**Pstpip2 (Proline-serine-threonine phosphatase-interacting protein 2) in Mus musculus**

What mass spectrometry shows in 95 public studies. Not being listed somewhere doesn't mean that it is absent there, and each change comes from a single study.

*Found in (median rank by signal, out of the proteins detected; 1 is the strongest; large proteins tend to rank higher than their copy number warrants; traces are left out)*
• mast cells  no. 790 of 6600 (1 study)
• bone marrow inflammatory monocytes  no. 980 of 6700 (1 study)
• peritoneal mast cells  no. 930 of 4700 (1 study)
• bone marrow neutrophils  no. 1100 of 4000 (3 studies, 1100 to 2100)
• peritoneal exudate cells  no. 1200 of 4700 (1 study)
• peritoneal macrophages  no. 1500 of 6800 (1 study)
• lung neutrophils  no. 1300 of 4000 (2 studies, 1000 to 1600)
• lens fiber cells  no. 1000 of 2300 (1 study)
• Hoxb8-derived neutrophils  no. 1500 of 3900 (1 study)
• femur  no. 1900 of 6200 (1 study)
• bone marrow monocytes  no. 1600 of 4100 (1 study)
• pelvis  no. 2000 of 6100 (1 study)
• intestine  no. 2200 of 7600 (3 studies, 1800 to 3900)
• forearm bone  no. 2000 of 6400 (1 study)
• blood myeloid cells  no. 2000 of 6000 (1 study)
• bone marrow-derived dendritic cells (Mus musculus with Murine coronavirus)  no. 1300 of 2600 (1 study)
• preosteoclasts  no. 2000 of 5600 (1 study)
• MutuDC cells  no. 2200 of 6400 (1 study)
• synovial fluid cells  no. 1500 of 3100 (1 study)
• bone marrow-derived dendritic cells  no. 1600 of 2900 (2 studies, 1500 to 1600)
• RAW264.7 cells  no. 2200 of 5300 (3 studies, 1800 to 2500)
• Ba/F3 cells  no. 2200 of 5300 (2 studies, 2000 to 2400)
• AML cells  no. 2300 of 5600 (1 study)
• C2C12 myotubes  no. 2400 of 5400 (2 studies, 2200 to 2500)
• splenic red pulp macrophages  no. 2700 of 6400 (1 study)
• liver-recruited macrophages  no. 2300 of 4600 (1 study)
• spinal cord macrophages  no. 3100 of 8400 (1 study)
• alveolar macrophages  no. 2200 of 4000 (1 study)
• bone marrow  no. 2700 of 6200 (3 studies, 1700 to 3100)
• quadriceps muscle  no. 1900 of 3100 (1 study)
• calvaria  no. 2500 of 4600 (1 study)
• full-grown oocytes  no. 2400 of 4200 (1 study)
• submandibular gland  no. 2300 of 3600 (1 study)
• soleus muscle  no. 2600 of 4800 (1 study)
• blood progenitor cells  no. 3400 of 8300 (1 study)
• leukemia stem cells  no. 3100 of 6100 (2 studies, 2300 to 3900)
• jejunum  no. 3600 of 7600 (2 studies, 3200 to 3900)
• bone marrow-derived macrophages  no. 3300 of 6200 (5 studies, 1700 to 3500)
• blood basophils  no. 2500 of 3700 (1 study)
• liver  no. 3600 of 6900 (18 studies, middle half 3200 to 5000)
• immortalized bone marrow-derived macrophages  no. 3100 of 5100 (1 study)
• spinal cord stem cell cultures  no. 4000 of 7700 (1 study)
• CD8+ T cells  no. 4000 of 7700 (1 study)
• B cells  no. 4000 of 7500 (1 study)
• small intestine  no. 3600 of 6000 (2 studies, 2800 to 4400)
• spleen  no. 4400 of 7900 (4 studies, 1800 to 5700)
• lung  no. 4200 of 6600 (1 study)
• C2C12 cells  no. 4400 of 7200 (1 study)
• colon epithelial cells  no. 4500 of 7300 (2 studies, 3800 to 5300)
• diaphragm  no. 4200 of 6100 (1 study)
• CD4+ T cells  no. 4600 of 7100 (1 study)
• embryonic fibroblasts  no. 5100 of 8200 (3 studies, 4200 to 5900)
• skeletal muscle  no. 4900 of 7500 (2 studies, 4400 to 5500)
• kidney  no. 5800 of 11000 (1 study)
• brain  no. 7200 of 11000 (1 study)

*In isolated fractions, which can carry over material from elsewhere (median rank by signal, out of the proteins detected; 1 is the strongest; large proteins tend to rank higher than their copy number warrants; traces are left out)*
• bone marrow-derived dendritic cells, phagosomes  no. 380 of 2300 (1 study)
• bone marrow neutrophils, neutrophil extracellular traps  no. 840 of 4600 (1 study)
• RAW264.7 cells, phagosomes  no. 690 of 2800 (1 study)
• bone marrow neutrophils, neutrophil extracellular traps (Mus musculus with SFTS virus)  no. 1100 of 4200 (1 study)

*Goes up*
• Compound 27 Elovl1 inhibitor (5 days) vs vehicle — cytoplasmic fraction of bone marrow cells from INR leukemic mice co-cultured with bone marrow endothelial cells — 1.6-fold (n=3)
• dexamethasone with LPS vs LPS alone — bone marrow-derived macrophages of C57BL/6 mice differentiated in culture with CSF1 — 2.9-fold (n=3)
• LPS plus dexamethasone vs LPS alone (24 h) — bone marrow-derived macrophages differentiated in vitro with M-CSF from C57BL/6J mice — 1.9-fold (n=4)
• DSS colitis day 10 vs healthy — decellularized extracellular matrix of colon from mice — 2.3-fold (n=5)
• medium from Atg7 knockout adipocytes vs medium from wild type adipocytes, both on high-fat diet — medium conditioned for 24 h by gonadal white adipose tissue adipocytes from high-fat-diet-fed mice — 1.6-fold (n=4)
• LPS (24 h) vs untreated, in wild type cells — immortalized adult-derived mouse microglial (IMG) cells — 4.9-fold (n=3)
• LPS (24 h) vs untreated, in Kdm5b knockout cells — immortalized adult-derived mouse microglial (IMG) cells — 4-fold (n=3)
• Pam3CSK4 (100 ng/mL, 6 h) vs untreated — immortalized bone-marrow-derived macrophages from mice — 13-fold (n=3)
• extracellular Kdo2-lipid A (1 ng/mL, 24 h) vs untreated — immortalized bone-marrow-derived macrophages from mice — 11-fold (n=3)
• Pam3CSK4 priming then transfected Kdo2-lipid A vs untreated — immortalized bone-marrow-derived macrophages from mice — 9.6-fold (n=3)
• LPS (24 h) vs untreated, in MARCKS knockout cells — immortalized mouse macrophages with CRISPR MARCKS knockout — quantified only in KO LPS 24 h (n=3)
• 4 weeks vs 1 week of age — kidney of C57BL/6J mice — 1.8-fold (n=10)
• ethanol vs untreated, in Bbs4 knockout cells — mouse kidney medullary (KM) cells — quantified only in Bbs4 KO EtOH (n=3)
• Neisseria OMVs (50 µg/mL, 24 h) vs PBS — mouse macrophages in culture — 3.2-fold (n=3)
• LPS (100 ng/ml, 24 h) vs untrained — macrophages differentiated in culture from mouse Hoxb8 progenitors with M-CSF — 2.5-fold (n=4)
• poly(I:C) (10 µg/ml, 24 h) vs untrained — macrophages differentiated in culture from mouse Hoxb8 progenitors with M-CSF — 2-fold (n=4)
• Pkp2 conditional knockout vs control — right ventricle of mice — 1.7-fold (n=5)
• CAG-TFAM overexpression vs control — skeletal muscle of C57BL/6N mice — 2.3-fold (n=4)
• imiquimod with vehicle gel vs vehicle gel only — back skin of adult mice — 1.5-fold (n=6)

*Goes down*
• TLR9 ligand added vs none, in wild-type B cells stimulated with anti-IgM and anti-CD40 — splenic CD23+ B cells from mice, purified and stimulated in vitro — 1.7-fold (n=4)
• GATA-2 -77 enhancer mutant vs wild type — FACS-sorted blood progenitor cells from mice — 1.8-fold (n=3)
• methyl beta-cyclodextrin (24 h) vs vehicle — membrane fraction of bone marrow cells from INR leukemic mice cultured ex vivo — 1.8-fold (n=3)
• zileuton vs vehicle gel, both with imiquimod — back skin of adult mice — 2.1-fold (n=6)
• cligosiban vs vehicle gel, both with imiquimod — back skin of adult mice — 1.9-fold (n=6)
• anti-IL-17RA antibody vs vehicle gel, both with imiquimod — back skin of adult mice — 1.7-fold (n=6)

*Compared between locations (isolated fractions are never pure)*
• liver vs brain — Mus musculus — 2.2-fold higher (n=2)
• sorted mast cells vs total peritoneal exudate cells — Mus musculus — 1.6-fold higher (n=6)
• pDC vs cDC1 — Mus musculus — 3.3-fold lower (n=4)
• pDC vs cDC2 — Mus musculus — 4.1-fold lower (n=4)

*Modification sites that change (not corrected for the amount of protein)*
• Y323 phosphotyrosine (Q99M15): Fgfr2 lacking exon 18 vs full-length Fgfr2 — mouse NMuMG mammary epithelial cells stably expressing the indicated construct — 3.2-fold higher (n=3)
• Y329 phosphotyrosine (Q99M15): Fgfr2 lacking exon 18 vs full-length Fgfr2 — mouse NMuMG mammary epithelial cells stably expressing the indicated construct — quantified only in Fgfr2-dE18 (n=3)